Acyl-CoA changes in control human fibroblasts after five days of low-serum culture

Fibroblasts from patients with mitochondrial diseases other than succinyl-CoA ligase deficiency were grown in standard medium and, in parallel, kept for five days in low-serum medium to halt proliferation. A targeted LC-MS panel measured coenzyme A, its thioesters and 5-methyltetrahydrofolate under the two conditions.

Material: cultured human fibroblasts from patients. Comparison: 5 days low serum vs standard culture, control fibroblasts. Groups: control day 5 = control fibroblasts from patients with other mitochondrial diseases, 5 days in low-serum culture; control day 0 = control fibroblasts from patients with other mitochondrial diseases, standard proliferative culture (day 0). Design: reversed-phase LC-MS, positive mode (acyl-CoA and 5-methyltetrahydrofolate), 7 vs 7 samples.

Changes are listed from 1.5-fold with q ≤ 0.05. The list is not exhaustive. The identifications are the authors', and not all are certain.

Of 7 compounds compared, 1 was higher and 2 lower in “control day 5” than in “control day 0”.

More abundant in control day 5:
Propionyl-CoA  14×, 7/7 agree

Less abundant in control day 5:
Malonyl-CoA  13×, 7/7 agree
Acetyl-CoA  1.7×, 7/7 agree

Malonyl-CoA, the committed substrate of fatty acid synthesis, drops strongly in low serum and acetyl-CoA falls more modestly, consistent with reduced lipid synthesis in cells that have stopped growing. Propionyl-CoA, by contrast, rises many-fold. These cells come from people with other mitochondrial disorders, so they may not behave exactly like healthy fibroblasts.